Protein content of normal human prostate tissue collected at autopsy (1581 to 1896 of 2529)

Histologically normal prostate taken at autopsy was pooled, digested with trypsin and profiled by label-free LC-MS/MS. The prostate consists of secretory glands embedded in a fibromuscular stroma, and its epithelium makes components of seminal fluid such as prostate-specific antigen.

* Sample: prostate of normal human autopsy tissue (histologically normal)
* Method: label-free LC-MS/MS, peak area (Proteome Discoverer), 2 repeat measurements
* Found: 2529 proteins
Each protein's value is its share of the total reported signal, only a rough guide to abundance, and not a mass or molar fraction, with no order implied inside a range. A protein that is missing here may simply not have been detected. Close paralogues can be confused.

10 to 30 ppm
ABCC4; ACAD8; ACSL3; ACTR3B; ADD1; ADPGK; ADPRH; AHNAK2; AIFM1; ALDH5A1; ALOX15B; ANG; AOC1; AP1M2; AP3D1; AP3M1; AP3M2.
API5; APOE; APPL1; ARFIP1; ARL1; ARMT1; ARPC5L; ASMTL; ATG5; ATL3; ATP6V0D1; ATP6V1B1; ATP8A1; BCAP31; BPGM; BST2; BTD.
C11orf68; C1R; C8G; CAMP; CAPN2; CARS1; CBLB; CBX1; CCDC124; CDV3; CHID1; CHKB; CHORDC1; CHP1; CKAP5; CLINT1; CLTA.
CNPY2; CNRIP1; CNTFR; COASY; COL12A1; COPG2; COPS2; COPS7A; CORO1A; CPB2; CPT1A; CPVL; CRISPLD2; CRYM; CSE1L; CTSA; CTSC.
CTSG; CTTN; CUL1; CYCS; CYFIP2; DAG1; DCUN1D1; DENND2B; DERA; DGLUCY; DMXL1; DNAH10; DPM1; DRG1; DYNC1LI1; DYNC1LI2; ECHDC1.
ECHDC3; EEF1E1; EFTUD2; EHD1; EHD3; EHD4; EMILIN3; EPB41L2; EPPK1; EPS15L1; EPS8L2; ERP44; FAAH; FARSB; FECH; FSCN1; GAR1.
GARS1; GART; GBP2; GBP6; GCLC; GCSH; GFPT1; GGPS1; GGTLC2; GLA; GNG12; GNG4; GOLM1; GOLM2; GYG1; HDAC1; HDAC2.
HDGFL2; HGS; HID1; HMGA1; HNRNPA0; HPCA; HPCAL1; IARS1; IGFBP7; IGHV1-3; IGHV3-13; IGHV3-15; IGHV3-30; IGHV3-43; IGHV3-49; IGHV3-64D; IGHV3-73.
IGHV3-74; IGKV1-27; IGKV2-24; ILK; IQGAP3; IRGQ; ITGB2; ITIH5; ITPA; KRAS; KRT9; LGALSL; LHPP; LIN7A; LMCD1; LRPPRC; LSM6.
LSS; LZIC; MACF1; MAGOH; MANBA; MAP1A; MAP1S; MAP2K1; MAP2K2; MAT2B; MBOAT7; MESD; MFAP4; MINPP1; MLPH; MMP2; MMP7.
MMUT; MOCS2; MPDU1; MRC2; MSI2; MTCH2; MTDH; MYOM3; MZB1; NAA25; NAAA; NCALD; NDUFA12; NDUFS2; NDUFS6; NECTIN2; NISCH.
NT5E; NUDC; NUDT21; OSTF1; P2RX4; P4HA1; PAWR; PCBD1; PCNP; PDIA5; PDLIM4; PGLYRP2; PHYHD1; PITRM1; PLBD2; PLCD1; PM20D2.
PODN; PPIL3; PPM1H; PPP1R2; PPP4C; PRKCA; PRKG1; PRPF19; PRXL2A; PSAT1; PSMC1; PSMC3; PSMD14; PSMD8; PSMF1; PSPC1; PTGIS.
PTGR2; PTK7; PTMA; PURB; PXN; PYM1; QARS1; RAB12; RAB39B; RAD23A; RALB; RALY; RARRES2; RARS1; RBBP4; RBBP7; RBM28.
REEP5; RNASE3; RPA1; RPL26; RPL26L1; RPL36AL; RPL37A; RPL8; RPRD1B; RPS27L; RUVBL1; SAMHD1; SCLY; SCRIB; SCRN2; SEC24D; SEC61A2.
SEPTIN10; SERPINB9; SF3A3; SFXN3; SH3GLB1; SKIC3; SLC16A1; SLC25A12; SMPDL3A; SMPDL3B; SMTN; SNRPC; SNRPD2; SNU13; SNX12; SNX29; SNX3.
SNX6; SPCS3; SPINT1; SPTB; SPTBN2; SRSF1; SRSF9; STAMBP; STAT1; STXBP2; SUCLA2; SUGT1; SVIL; SYAP1; SYTL1; TAF15; TANGO2.
TBC1D24; TCEA1; TFAM; TFG; TM9SF2; TMED9; TMOD3; TNPO1; TPPP3; TRIM25; TSPAN8; TTC38; TWF2; TYMP; UBE2K; UBR4; UFL1.
USO1; USP14; UTRN; VAPB; VPS28; VPS4B; VWF; WDR77; XPNPEP3; YARS1.